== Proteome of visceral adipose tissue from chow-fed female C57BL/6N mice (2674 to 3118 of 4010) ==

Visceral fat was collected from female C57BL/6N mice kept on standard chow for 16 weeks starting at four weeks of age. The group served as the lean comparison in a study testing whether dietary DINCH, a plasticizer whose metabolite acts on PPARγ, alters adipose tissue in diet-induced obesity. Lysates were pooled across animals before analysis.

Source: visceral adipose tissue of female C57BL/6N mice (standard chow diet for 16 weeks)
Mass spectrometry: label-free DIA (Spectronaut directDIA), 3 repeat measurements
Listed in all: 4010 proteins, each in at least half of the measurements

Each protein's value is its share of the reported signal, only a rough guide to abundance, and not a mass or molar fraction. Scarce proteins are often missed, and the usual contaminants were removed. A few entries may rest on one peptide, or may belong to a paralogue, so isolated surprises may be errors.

rank,gene,description,amount (ppm),seen_in
2674,Nck2,Cytoplasmic protein NCK2,16,3/3
2675,Trim32,E3 ubiquitin-protein ligase TRIM32,15,3/3
2676,Rtn2,Reticulon-2,15,2/3
2677,Fmo2,Dimethylaniline monooxygenase [N-oxide-forming] 2,15,3/3
2678,Btnl9,Butyrophilin-like protein 9,15,3/3
2679,Lpin1,Phosphatidate phosphatase LPIN1,15,3/3
2680,Polr2c,DNA-directed RNA polymerase II subunit RPB3,15,3/3
2681,Akt2,RAC-beta serine/threonine-protein kinase,15,3/3
2682,Gipc1,PDZ domain-containing protein GIPC1,15,3/3
2683,Rnf7,RING-box protein 2,15,3/3
2684,Mindy2,Ubiquitin carboxyl-terminal hydrolase MINDY-2,15,3/3
2685,Ptgr3,Prostaglandin reductase-3,15,3/3
2686,Ipo4,Importin-4,15,3/3
2687,Alg5,Dolichyl-phosphate beta-glucosyltransferase,15,3/3
2688,Mapkapk2,MAP kinase-activated protein kinase 2,15,3/3
2689,Coa6,Cytochrome c oxidase assembly factor 6 homolog,15,3/3
2690,Pfdn1,Prefoldin subunit 1,15,3/3
2691,Cpox,"Oxygen-dependent coproporphyrinogen-III oxidase, mitochondrial",15,3/3
2692,Znf330,Zinc finger protein 330,15,3/3
2693,Syde1,Rho GTPase-activating protein SYDE1,15,3/3
2694,Trim56,E3 ubiquitin-protein ligase TRIM56,15,3/3
2695,Afg3l2,Mitochondrial inner membrane m-AAA protease component AFG3L2,15,3/3
2696,Rpl36,Large ribosomal subunit protein eL36,15,3/3
2697,Lysmd1,LysM and putative peptidoglycan-binding domain-containing protein 1,15,3/3
2698,P01804,Ig heavy chain V-III region HPC76,15,3/3
2699,Nudcd1,NudC domain-containing protein 1,15,3/3
2700,Efhd1,EF-hand domain-containing protein D1,15,3/3
2701,Nsun2,RNA cytosine C(5)-methyltransferase NSUN2,15,3/3
2702,Spon2,Spondin-2,15,2/3
2703,Kbtbd11,Kelch repeat and BTB domain-containing protein 11,15,3/3
2704,Wdr41,WD repeat-containing protein 41,15,3/3
2705,Rbm22,Pre-mRNA-splicing factor RBM22,15,2/3
2706,Tulp3,Tubby-related protein 3,15,3/3
2707,Thtpa,Thiamine-triphosphatase,15,3/3
2708,Add2,Beta-adducin,15,3/3
2709,Zc3h15,Zinc finger CCCH domain-containing protein 15,15,3/3
2710,Rabl6,Rab-like protein 6,15,3/3
2711,Hdac6,Protein deacetylase HDAC6,15,3/3
2712,Pros1,Vitamin K-dependent protein S,15,3/3
2713,Mprip,Myosin phosphatase Rho-interacting protein,15,3/3
2714,Hddc2,5'-deoxynucleotidase HDDC2,15,3/3
2715,Me2,"NAD-dependent malic enzyme, mitochondrial",15,3/3
2716,Napepld,N-acyl-phosphatidylethanolamine-hydrolyzing phospholipase D,15,3/3
2717,Frmd8,FERM domain-containing protein 8,15,3/3
2718,Qprt,Nicotinate-nucleotide pyrophosphorylase [carboxylating],15,3/3
2719,Eng,Endoglin,15,3/3
2720,Ndufs7,"NADH dehydrogenase [ubiquinone] iron-sulfur protein 7, mitochondrial",15,3/3
2721,Faf2,FAS-associated factor 2,15,3/3
2722,Dnm1,Dynamin-1,15,3/3
2723,Gnao1,Guanine nucleotide-binding protein G(o) subunit alpha,15,3/3
2724,Rbm25,RNA-binding protein 25,15,3/3
2725,Engase,Cytosolic endo-beta-N-acetylglucosaminidase,15,3/3
2726,Mthfr,Methylenetetrahydrofolate reductase (NADPH),15,3/3
2727,Preb,Guanine nucleotide-exchange factor SEC12,15,2/3
2728,Tmem33,Transmembrane protein 33,15,3/3
2729,Lrrc57,Leucine-rich repeat-containing protein 57,15,3/3
2730,Micos10,MICOS complex subunit Mic10,15,3/3
2731,Hnrnpll,Heterogeneous nuclear ribonucleoprotein L-like,15,3/3
2732,Rae1,mRNA export factor,15,3/3
2733,Ap3b1,AP-3 complex subunit beta-1,15,3/3
2734,Ero1a,ERO1-like protein alpha,15,3/3
2735,Tbc1d15,TBC1 domain family member 15,15,3/3
2736,Ppp6c,Serine/threonine-protein phosphatase 6 catalytic subunit,15,3/3
2737,Srp9,Signal recognition particle 9 kDa protein,15,3/3
2738,Spag9,C-Jun-amino-terminal kinase-interacting protein 4,15,3/3
2739,Jchain,Immunoglobulin J chain,15,3/3
2740,Irag1,"Inositol 1,4,5-triphosphate receptor associated 1",15,3/3
2741,Sidt2,SID1 transmembrane family member 2,15,3/3
2742,Rnf2,E3 ubiquitin-protein ligase RING2,15,3/3
2743,Cyrib,CYFIP-related Rac1 interactor B,15,3/3
2744,Nudcd2,NudC domain-containing protein 2,15,3/3
2745,Pbp2,Phosphatidylethanolamine-binding protein 2,15,3/3
2746,Rab3gap2,Rab3 GTPase-activating protein non-catalytic subunit,15,3/3
2747,Mib1,E3 ubiquitin-protein ligase MIB1,15,3/3
2748,Acp5,Tartrate-resistant acid phosphatase type 5,15,3/3
2749,Gas6,Growth arrest-specific protein 6,15,3/3
2750,Arf5,ADP-ribosylation factor 5,15,3/3
2751,Cluh,Clustered mitochondria protein homolog,14,3/3
2752,Nadk,NAD kinase,14,3/3
2753,Psmg1,Proteasome assembly chaperone 1,14,3/3
2754,Pltp,Phospholipid transfer protein,14,3/3
2755,Naa10,N-alpha-acetyltransferase 10,14,3/3
2756,Ank2,Ankyrin-2,14,3/3
2757,Wdr44,WD repeat-containing protein 44,14,3/3
2758,Jmy,Junction-mediating and -regulatory protein,14,3/3
2759,Prrc2a,Protein PRRC2A,14,3/3
2760,Zcchc8,Zinc finger CCHC domain-containing protein 8,14,3/3
2761,Gaa,Lysosomal alpha-glucosidase,14,3/3
2762,Wdr37,WD repeat-containing protein 37,14,3/3
2763,Ccm2,Cerebral cavernous malformations protein 2 homolog,14,3/3
2764,Cox7c,"Cytochrome c oxidase subunit 7C, mitochondrial",14,3/3
2765,Vps16,Vacuolar protein sorting-associated protein 16 homolog,14,3/3
2766,Mrps21,Small ribosomal subunit protein bS21m,14,3/3
2767,Myo1d,Unconventional myosin-Id,14,3/3
2768,Gcsh,"Glycine cleavage system H protein, mitochondrial",14,3/3
2769,Camk1d,Calcium/calmodulin-dependent protein kinase type 1D,14,3/3
2770,Dph5,Diphthine methyl ester synthase,14,3/3
2771,Tbc1d5,TBC1 domain family member 5,14,3/3
2772,Osbpl11,Oxysterol-binding protein-related protein 11,14,3/3
2773,App,Amyloid-beta precursor protein,14,3/3
2774,Akr1c6,Estradiol 17 beta-dehydrogenase 5,14,3/3
2775,Padi2,Protein-arginine deiminase type-2,14,3/3
2776,Ipo7,Importin-7,14,3/3
2777,Tmem192,Transmembrane protein 192,14,3/3
2778,Tomm34,Mitochondrial import receptor subunit TOM34,14,3/3
2779,Cpn1,Carboxypeptidase N catalytic chain,14,3/3
2780,Tex264,Testis-expressed protein 264 homolog,14,3/3
2781,Nsdhl,"Sterol-4-alpha-carboxylate 3-dehydrogenase, decarboxylating",14,3/3
2782,Abcb1b,ATP-dependent translocase ABCB1,14,3/3
2783,Plcb3,"1-phosphatidylinositol 4,5-bisphosphate phosphodiesterase beta-3",14,3/3
2784,Pfkp,"ATP-dependent 6-phosphofructokinase, platelet type",14,3/3
2785,Phc3,Polyhomeotic-like protein 3,14,3/3
2786,Gstt2,Glutathione S-transferase theta-2,14,3/3
2787,Sypl1,Synaptophysin-like protein 1,14,3/3
2788,Ythdf1,YTH domain-containing family protein 1,14,3/3
2789,Ankrd44,Serine/threonine-protein phosphatase 6 regulatory ankyrin repeat subunit B,14,3/3
2790,Timm44,Mitochondrial import inner membrane translocase subunit TIM44,14,3/3
2791,Cfdp1,Craniofacial development protein 1,14,3/3
2792,Crocc,Rootletin,14,3/3
2793,Arhgef17,Rho guanine nucleotide exchange factor 17,14,3/3
2794,Calcoco1,Calcium-binding and coiled-coil domain-containing protein 1,14,3/3
2795,Cenpb,Major centromere autoantigen B,14,2/3
2796,Nsf,Vesicle-fusing ATPase,14,3/3
2797,Agpat1,1-acyl-sn-glycerol-3-phosphate acyltransferase alpha,14,2/3
2798,Dpyd,Dihydropyrimidine dehydrogenase [NADP(+)],14,3/3
2799,Akap10,"A-kinase anchor protein 10, mitochondrial",14,3/3
2800,Znf326,DBIRD complex subunit ZNF326,14,3/3
2801,Sparc,SPARC,14,3/3
2802,Mt1,Metallothionein-1,14,3/3
2803,Usp10,Ubiquitin carboxyl-terminal hydrolase 10,14,3/3
2804,Abhd16a,Phosphatidylserine lipase ABHD16A,14,3/3
2805,Crlf3,Cytokine receptor-like factor 3,14,2/3
2806,Cep170,Centrosomal protein of 170 kDa,14,3/3
2807,Bmp2k,BMP-2-inducible protein kinase,14,3/3
2808,Itprid2,Protein ITPRID2,14,2/3
2809,Rnasel,2-5A-dependent ribonuclease,14,3/3
2810,Pxdn,Peroxidasin homolog,14,3/3
2811,Dpm1,Dolichol-phosphate mannosyltransferase subunit 1,14,3/3
2812,Sltm,SAFB-like transcription modulator,14,3/3
2813,Gp1ba,Platelet glycoprotein Ib alpha chain,14,3/3
2814,Itgb2,Integrin beta-2,14,3/3
2815,Zc3h18,Zinc finger CCCH domain-containing protein 18,14,3/3
2816,Vma22,Vacuolar ATPase assembly protein VMA22,14,3/3
2817,Rbbp7,Histone-binding protein RBBP7,14,3/3
2818,Hspbp1,Hsp70-binding protein 1,14,2/3
2819,Luzp1,Leucine zipper protein 1,14,3/3
2820,Homer3,Homer protein homolog 3,14,3/3
2821,Mrps34,Small ribosomal subunit protein mS34,14,3/3
2822,Yif1b,Protein YIF1B,14,3/3
2823,Klkb1,Plasma kallikrein,14,3/3
2824,Mttp,Microsomal triglyceride transfer protein large subunit,14,3/3
2825,Fkbp7,Peptidyl-prolyl cis-trans isomerase FKBP7,14,3/3
2826,Ogt,UDP-N-acetylglucosamine--peptide N-acetylglucosaminyltransferase 110 kDa subunit,14,3/3
2827,Psmd3,26S proteasome non-ATPase regulatory subunit 3,14,3/3
2828,Cbx5,Chromobox protein homolog 5,14,3/3
2829,Hsd11b1,11-beta-hydroxysteroid dehydrogenase 1,14,3/3
2830,Ptprm,Receptor-type tyrosine-protein phosphatase mu,14,3/3
2831,Iigp1,Interferon-inducible GTPase 1,14,3/3
2832,Cisd1,CDGSH iron-sulfur domain-containing protein 1,14,3/3
2833,Ndrg3,Protein NDRG3,14,3/3
2834,Cd47,Leukocyte surface antigen CD47,14,3/3
2835,Rpl36a,Large ribosomal subunit protein eL42,14,3/3
2836,Tubal3,Tubulin alpha chain-like 3,14,3/3
2837,Ap3m1,AP-3 complex subunit mu-1,14,3/3
2838,St3gal6,"Type 2 lactosamine alpha-2,3-sialyltransferase",14,3/3
2839,Parp10,Protein mono-ADP-ribosyltransferase PARP10,14,3/3
2840,Ilf3,Interleukin enhancer-binding factor 3,14,3/3
2841,Xrcc1,DNA repair protein XRCC1,14,3/3
2842,Thumpd1,THUMP domain-containing protein 1,14,3/3
2843,Osbpl9,Oxysterol-binding protein-related protein 9,14,3/3
2844,Hspa13,Heat shock 70 kDa protein 13,14,3/3
2845,Wdsub1,"WD repeat, SAM and U-box domain-containing protein 1",14,3/3
2846,Uqcr10,Cytochrome b-c1 complex subunit 9,14,3/3
2847,Trim25,E3 ubiquitin/ISG15 ligase TRIM25,14,3/3
2848,Pkn2,Serine/threonine-protein kinase N2,13,3/3
2849,RO60,RNA-binding protein Ro60,13,3/3
2850,Pctp,Phosphatidylcholine transfer protein,13,3/3
2851,Lcat,Phosphatidylcholine-sterol acyltransferase,13,3/3
2852,Basp1,Brain acid soluble protein 1,13,3/3
2853,Spag7,Sperm-associated antigen 7,13,3/3
2854,Fam120c,Constitutive coactivator of PPAR-gamma-like protein 2,13,3/3
2855,Hmgb2,High mobility group protein B2,13,3/3
2856,Ace,Angiotensin-converting enzyme,13,3/3
2857,Scpep1,Retinoid-inducible serine carboxypeptidase,13,3/3
2858,Rap1b,Ras-related protein Rap-1b,13,3/3
2859,Alkbh3,Alpha-ketoglutarate-dependent dioxygenase alkB homolog 3,13,3/3
2860,Brcc3,Lys-63-specific deubiquitinase BRCC36,13,3/3
2861,Bad,Bcl2-associated agonist of cell death,13,3/3
2862,Gnmt,Glycine N-methyltransferase,13,3/3
2863,Col6a6,Collagen alpha-6(VI) chain,13,3/3
2864,Lars1,"Leucine--tRNA ligase, cytoplasmic",13,3/3
2865,Myd88,Myeloid differentiation primary response protein MyD88,13,3/3
2866,Snrpc,U1 small nuclear ribonucleoprotein C,13,3/3
2867,Gapvd1,GTPase-activating protein and VPS9 domain-containing protein 1,13,2/3
2868,Mrpl49,Large ribosomal subunit protein mL49,13,3/3
2869,Gatad2a,Transcriptional repressor p66 alpha,13,3/3
2870,Dnajb2,DnaJ homolog subfamily B member 2,13,3/3
2871,Pnn,Pinin,13,3/3
2872,Strn4,Striatin-4,13,3/3
2873,Akt1,RAC-alpha serine/threonine-protein kinase,13,3/3
2874,Ssb,Lupus La protein homolog,13,3/3
2875,Nrdc,Nardilysin,13,3/3
2876,Sh3pxd2a,SH3 and PX domain-containing protein 2A,13,3/3
2877,Vwa1,von Willebrand factor A domain-containing protein 1,13,3/3
2878,Ndufaf2,NADH dehydrogenase [ubiquinone] 1 alpha subcomplex assembly factor 2,13,3/3
2879,Pycr2,Pyrroline-5-carboxylate reductase 2,13,3/3
2880,Tppp2,Tubulin polymerization-promoting protein family member 2,13,3/3
2881,Tgoln1,Trans-Golgi network integral membrane protein 1,13,3/3
2882,Rasa3,Ras GTPase-activating protein 3,13,3/3
2883,Slc12a2,Solute carrier family 12 member 2,13,2/3
2884,Phyhd1,Phytanoyl-CoA dioxygenase domain-containing protein 1,13,3/3
2885,Psmb8,Proteasome subunit beta type-8,13,3/3
2886,Creld2,Protein disulfide isomerase Creld2,13,3/3
2887,Dtnbp1,Dysbindin,13,3/3
2888,Rdh11,Retinol dehydrogenase 11,13,3/3
2889,Vil1,Villin-1,13,3/3
2890,Anapc1,Anaphase-promoting complex subunit 1,13,3/3
2891,Sccpdh,Saccharopine dehydrogenase-like oxidoreductase,13,3/3
2892,Usp39,Ubiquitin carboxyl-terminal hydrolase 39,13,3/3
2893,Tmod4,Tropomodulin-4,13,3/3
2894,Rab3gap1,Rab3 GTPase-activating protein catalytic subunit,13,3/3
2895,Rps17,Small ribosomal subunit protein eS17,13,3/3
2896,Pgam5,"Serine/threonine-protein phosphatase PGAM5, mitochondrial",13,3/3
2897,Letm1,Mitochondrial proton/calcium exchanger protein,13,3/3
2898,Eipr1,EARP and GARP complex-interacting protein 1,13,3/3
2899,Nob1,RNA-binding protein NOB1,13,3/3
2900,Ncln,BOS complex subunit NCLN,13,3/3
2901,Eps8l2,Epidermal growth factor receptor kinase substrate 8-like protein 2,13,3/3
2902,Pak1,Serine/threonine-protein kinase PAK 1,13,2/3
2903,Sdr39u1,Epimerase family protein SDR39U1,13,2/3
2904,Abcb9,ABC-type oligopeptide transporter ABCB9,13,3/3
2905,Pkn1,Serine/threonine-protein kinase N1,13,3/3
2906,Wdfy2,WD repeat and FYVE domain-containing protein 2,13,3/3
2907,Ptprc,Receptor-type tyrosine-protein phosphatase C,13,3/3
2908,Kpna6,Importin subunit alpha-7,13,3/3
2909,Plscr3,Phospholipid scramblase 3,13,3/3
2910,Sowahc,Ankyrin repeat domain-containing protein SOWAHC,13,3/3
2911,Phkg1,"Phosphorylase b kinase gamma catalytic chain, skeletal muscle/heart isoform",13,3/3
2912,Hgh1,Protein HGH1 homolog,13,3/3
2913,Atp6v1d,V-type proton ATPase subunit D,13,3/3
2914,Otud4,OTU domain-containing protein 4,13,3/3
2915,Mical3,[F-actin]-monooxygenase MICAL3,13,3/3
2916,Ublcp1,Ubiquitin-like domain-containing CTD phosphatase 1,13,3/3
2917,Scrn2,Secernin-2,13,3/3
2918,Pip4k2a,Phosphatidylinositol 5-phosphate 4-kinase type-2 alpha,13,3/3
2919,Sec23b,Protein transport protein Sec23B,13,3/3
2920,Sdf2,Stromal cell-derived factor 2,13,3/3
2921,Kars1,Lysine--tRNA ligase,13,3/3
2922,Plod1,"Procollagen-lysine,2-oxoglutarate 5-dioxygenase 1",13,3/3
2923,Poldip3,Polymerase delta-interacting protein 3,13,3/3
2924,Ppcdc,Phosphopantothenoylcysteine decarboxylase,13,3/3
2925,Mt2,Metallothionein-2,13,3/3
2926,Casp7,Caspase-7,13,3/3
2927,Ica1,Islet cell autoantigen 1,13,3/3
2928,Nop58,Nucleolar protein 58,13,3/3
2929,Vwa8,von Willebrand factor A domain-containing protein 8,13,3/3
2930,Lrpprc,"Leucine-rich PPR motif-containing protein, mitochondrial",13,3/3
2931,Rgs10,Regulator of G-protein signaling 10,13,3/3
2932,Nup214,Nuclear pore complex protein Nup214,13,3/3
2933,Ciao1,Probable cytosolic iron-sulfur protein assembly protein CIAO1,13,3/3
2934,Phykpl,5-phosphohydroxy-L-lysine phospho-lyase,13,3/3
2935,Ptpn1,Tyrosine-protein phosphatase non-receptor type 1,13,3/3
2936,Naprt,Nicotinate phosphoribosyltransferase,12,3/3
2937,Uox,Uricase,12,3/3
2938,Mndal,Myeloid cell nuclear differentiation antigen-like protein,12,3/3
2939,Odf2,Outer dense fiber protein 2,12,3/3
2940,Tmx1,Thioredoxin-related transmembrane protein 1,12,3/3
2941,Thbs2,Thrombospondin-2,12,3/3
2942,Pml,Protein PML,12,3/3
2943,Cdc123,Translation initiation factor eIF2 assembly protein,12,2/3
2944,Mta2,Metastasis-associated protein MTA2,12,3/3
2945,Scd1,Acyl-CoA desaturase 1,12,3/3
2946,Hmox2,Heme oxygenase 2,12,3/3
2947,Stat3,Signal transducer and activator of transcription 3,12,3/3
2948,Rbfox2,RNA binding protein fox-1 homolog 2,12,3/3
2949,Copg2,Coatomer subunit gamma-2,12,3/3
2950,Prpf4,U4/U6 small nuclear ribonucleoprotein Prp4,12,3/3
2951,Sds,L-serine dehydratase/L-threonine deaminase,12,2/3
2952,Grk2,Beta-adrenergic receptor kinase 1,12,3/3
2953,Antxr2,Anthrax toxin receptor 2,12,3/3
2954,Fam107b,Protein FAM107B,12,3/3
2955,Nup93,Nuclear pore complex protein Nup93,12,3/3
2956,Nup88,Nuclear pore complex protein Nup88,12,3/3
2957,Dvl3,Segment polarity protein dishevelled homolog DVL-3,12,3/3
2958,Gpn1,GPN-loop GTPase 1,12,3/3
2959,Sash1,SAM and SH3 domain-containing protein 1,12,3/3
2960,Fstl1,Follistatin-related protein 1,12,3/3
2961,Spp2,Secreted phosphoprotein 24,12,3/3
2962,Osbpl2,Oxysterol-binding protein-related protein 2,12,2/3
2963,Tsfm,"Elongation factor Ts, mitochondrial",12,3/3
2964,Arhgef40,Rho guanine nucleotide exchange factor 40,12,3/3
2965,Cr1l,Complement component receptor 1-like protein,12,3/3
2966,Wdr26,WD repeat-containing protein 26,12,3/3
2967,Ptk2b,Protein-tyrosine kinase 2-beta,12,3/3
2968,Mogs,Mannosyl-oligosaccharide glucosidase,12,3/3
2969,Fam234a,Protein FAM234A,12,3/3
2970,Cc2d1a,Coiled-coil and C2 domain-containing protein 1A,12,3/3
2971,Tom1l1,TOM1-like protein 1,12,3/3
2972,Gbp2,Guanylate-binding protein 2,12,3/3
2973,Scfd1,Sec1 family domain-containing protein 1,12,3/3
2974,Poldip2,Polymerase delta-interacting protein 2,12,3/3
2975,Hk2,Hexokinase-2,12,3/3
2976,Arfip1,Arfaptin-1,12,3/3
2977,Ipo9,Importin-9,12,3/3
2978,Lyve1,Lymphatic vessel endothelial hyaluronic acid receptor 1,12,3/3
2979,Lamtor2,Ragulator complex protein LAMTOR2,12,3/3
2980,Pah,Phenylalanine-4-hydroxylase,12,3/3
2981,Ppp1r8,Nuclear inhibitor of protein phosphatase 1,12,3/3
2982,Uba2,SUMO-activating enzyme subunit 2,12,3/3
2983,Epn1,Epsin-1,12,3/3
2984,Cpsf3,Cleavage and polyadenylation specificity factor subunit 3,12,3/3
2985,Dab2ip,Disabled homolog 2-interacting protein,12,3/3
2986,Usp8,Ubiquitin carboxyl-terminal hydrolase 8,12,3/3
2987,Robo4,Roundabout homolog 4,12,3/3
2988,Epb42,Protein 4.2,12,3/3
2989,Rnf14,E3 ubiquitin-protein ligase RNF14,12,3/3
2990,Dhx32,Putative pre-mRNA-splicing factor ATP-dependent RNA helicase DHX32,12,3/3
2991,Akt1s1,Proline-rich AKT1 substrate 1,12,3/3
2992,Baiap2,BAR/IMD domain-containing adapter protein 2,12,3/3
2993,Drg2,Developmentally-regulated GTP-binding protein 2,12,3/3
2994,Rab12,Ras-related protein Rab-12,12,3/3
2995,Fam114a2,Protein FAM114A2,12,3/3
2996,Carm1,Histone-arginine methyltransferase CARM1,12,3/3
2997,C9,Complement component C9,12,3/3
2998,Larp4b,La-related protein 4B,12,3/3
2999,Tktl2,Transketolase-like protein 2,12,3/3
3000,Lsg1,Large subunit GTPase 1 homolog,12,3/3
3001,Mfge8,Lactadherin,12,3/3
3002,Sipa1,Signal-induced proliferation-associated protein 1,12,3/3
3003,Clint1,Clathrin interactor 1,12,3/3
3004,Ubqln4,Ubiquilin-4,12,3/3
3005,Tsn,Translin,12,3/3
3006,Gulp1,PTB domain-containing engulfment adapter protein 1,12,3/3
3007,Zng1,Zinc-regulated GTPase metalloprotein activator 1,12,3/3
3008,Ptgis,Prostacyclin synthase,12,3/3
3009,Coq8a,"Atypical kinase COQ8A, mitochondrial",12,3/3
3010,Gan,Gigaxonin,12,3/3
3011,Aplf,Aprataxin and PNK-like factor,12,3/3
3012,Fto,Alpha-ketoglutarate-dependent dioxygenase FTO,12,3/3
3013,Copz2,Coatomer subunit zeta-2,12,3/3
3014,Folh1,Glutamate carboxypeptidase 2,12,3/3
3015,Snrnp200,U5 small nuclear ribonucleoprotein 200 kDa helicase,12,3/3
3016,Ufl1,E3 UFM1-protein ligase 1,12,3/3
3017,Ptprd,Receptor-type tyrosine-protein phosphatase delta,12,3/3
3018,Tatdn1,Deoxyribonuclease TATDN1,12,3/3
3019,Abi3,ABI gene family member 3,12,3/3
3020,Sptb,"Spectrin beta chain, erythrocytic",12,3/3
3021,Cirbp,Cold-inducible RNA-binding protein,12,3/3
3022,Tmem120a,Transmembrane protein 120A,12,3/3
3023,Echdc2,"Enoyl-CoA hydratase domain-containing protein 2, mitochondrial",12,3/3
3024,Endod1,Endonuclease domain-containing 1 protein,12,3/3
3025,Nfkb2,Nuclear factor NF-kappa-B p100 subunit,12,3/3
3026,Gstm5,Glutathione S-transferase Mu 5,12,3/3
3027,Lrch3,DISP complex protein LRCH3,12,3/3
3028,Khk,Ketohexokinase,12,2/3
3029,Mrpl37,Large ribosomal subunit protein mL37,12,2/3
3030,Aldoc,Fructose-bisphosphate aldolase C,12,3/3
3031,Commd9,COMM domain-containing protein 9,11,3/3
3032,Babam2,BRISC and BRCA1-A complex member 2,11,3/3
3033,Etf1,Eukaryotic peptide chain release factor subunit 1,11,3/3
3034,Fam98b,Protein FAM98B,11,3/3
3035,Prep,Prolyl endopeptidase,11,3/3
3036,Lman2l,VIP36-like protein,11,3/3
3037,Cmklr1,Chemerin-like receptor 1,11,3/3
3038,Gna13,Guanine nucleotide-binding protein subunit alpha-13,11,3/3
3039,Rbm26,RNA-binding protein 26,11,3/3
3040,Slfn5,Schlafen family member 5,11,3/3
3041,Pbld1,Phenazine biosynthesis-like domain-containing protein 1,11,3/3
3042,Lmf1,Lipase maturation factor 1,11,3/3
3043,Gcat,"2-amino-3-ketobutyrate coenzyme A ligase, mitochondrial",11,3/3
3044,Cisd2,CDGSH iron-sulfur domain-containing protein 2,11,3/3
3045,Ghitm,Growth hormone-inducible transmembrane protein,11,3/3
3046,Swap70,Switch-associated protein 70,11,3/3
3047,Thbd,Thrombomodulin,11,2/3
3048,Creg1,Protein CREG1,11,3/3
3049,Eif3m,Eukaryotic translation initiation factor 3 subunit M,11,3/3
3050,Plcg1,"1-phosphatidylinositol 4,5-bisphosphate phosphodiesterase gamma-1",11,3/3
3051,Rraga,Ras-related GTP-binding protein A,11,3/3
3052,Ngly1,Peptide-N(4)-(N-acetyl-beta-glucosaminyl)asparagine amidase,11,3/3
3053,Tsg101,Tumor susceptibility gene 101 protein,11,3/3
3054,Obscn,Obscurin,11,3/3
3055,Lias,"Lipoyl synthase, mitochondrial",11,3/3
3056,Insr,Insulin receptor,11,3/3
3057,Hycc1,Hyccin,11,3/3
3058,Nat2,Arylamine N-acetyltransferase 2,11,3/3
3059,Ddrgk1,DDRGK domain-containing protein 1,11,3/3
3060,Enpp4,Bis(5'-adenosyl)-triphosphatase enpp4,11,3/3
3061,Cdipt,CDP-diacylglycerol--inositol 3-phosphatidyltransferase,11,3/3
3062,Ndufa12,NADH dehydrogenase [ubiquinone] 1 alpha subcomplex subunit 12,11,3/3
3063,Pde11a,"Dual 3',5'-cyclic-AMP and -GMP phosphodiesterase 11A",11,3/3
3064,Nelfe,Negative elongation factor E,11,3/3
3065,Tbcd,Tubulin-specific chaperone D,11,3/3
3066,Golga4,Golgin subfamily A member 4,11,3/3
3067,Tnnc2,"Troponin C, skeletal muscle",11,3/3
3068,Snrpf,Small nuclear ribonucleoprotein F,11,3/3
3069,Prmt5,Protein arginine N-methyltransferase 5,11,3/3
3070,Tbc1d4,TBC1 domain family member 4,11,3/3
3071,Dysf,Dysferlin,11,3/3
3072,Urod,Uroporphyrinogen decarboxylase,11,3/3
3073,Rcor1,REST corepressor 1,11,3/3
3074,Sec23ip,SEC23-interacting protein,11,3/3
3075,Cmc1,COX assembly mitochondrial protein homolog,11,2/3
3076,Nup43,Nucleoporin Nup43,11,3/3
3077,Eif2s2,Eukaryotic translation initiation factor 2 subunit 2,11,3/3
3078,Osbp,Oxysterol-binding protein 1,11,3/3
3079,Pcm1,Pericentriolar material 1 protein,11,3/3
3080,Heph,Hephaestin,11,3/3
3081,Dnajc2,DnaJ homolog subfamily C member 2,11,3/3
3082,Ptcd3,Small ribosomal subunit protein mS39,11,3/3
3083,Unc119,Protein unc-119 homolog A,11,3/3
3084,Mtif2,"Translation initiation factor IF-2, mitochondrial",11,3/3
3085,Sf3b1,Splicing factor 3B subunit 1,11,3/3
3086,Iars1,"Isoleucine--tRNA ligase, cytoplasmic",11,3/3
3087,Syap1,Synapse-associated protein 1,11,3/3
3088,Synpo2l,Synaptopodin 2-like protein,11,3/3
3089,Bzw2,eIF5-mimic protein 1,11,2/3
3090,Sar1a,Small COPII coat GTPase SAR1A,11,3/3
3091,Ssu72,RNA polymerase II subunit A C-terminal domain phosphatase SSU72,11,3/3
3092,Washc2,WASH complex subunit 2,11,3/3
3093,Akap8,A-kinase anchor protein 8,11,3/3
3094,Txlng,Gamma-taxilin,11,3/3
3095,Ecpas,Proteasome adapter and scaffold protein ECM29,11,3/3
3096,Stam,Signal transducing adapter molecule 1,11,3/3
3097,Exosc9,Exosome complex component RRP45,11,3/3
3098,Hemk2,Methyltransferase HEMK2,11,3/3
3099,Dnajc7,DnaJ homolog subfamily C member 7,11,3/3
3100,Gvin1,Interferon-induced very large GTPase 1,11,3/3
3101,Snx15,Sorting nexin-15,11,3/3
3102,Eif4e3,Eukaryotic translation initiation factor 4E type 3,11,3/3
3103,Lipa,Lysosomal acid lipase/cholesteryl ester hydrolase,11,3/3
3104,Edc4,Enhancer of mRNA-decapping protein 4,11,3/3
3105,Atg5,Autophagy protein 5,11,3/3
3106,Gabarapl1,Gamma-aminobutyric acid receptor-associated protein-like 1,11,2/3
3107,Dpys,Dihydropyrimidinase,11,3/3
3108,Mrpl55,Large ribosomal subunit protein mL55,11,3/3
3109,Ube2o,(E3-independent) E2 ubiquitin-conjugating enzyme UBE2O,11,3/3
3110,Tbc1d13,TBC1 domain family member 13,11,3/3
3111,Stard10,START domain-containing protein 10,11,3/3
3112,Pi16,Peptidase inhibitor 16,11,2/3
3113,Nup35,Nucleoporin NUP35,11,3/3
3114,Psmd7,26S proteasome non-ATPase regulatory subunit 7,11,3/3
3115,Ttc4,Tetratricopeptide repeat protein 4,11,3/3
3116,Mpi,Mannose-6-phosphate isomerase,11,3/3
3117,Spryd4,SPRY domain-containing protein 4,11,2/3
3118,Atp5mk,"ATP synthase F(0) complex subunit k, mitochondrial",11,3/3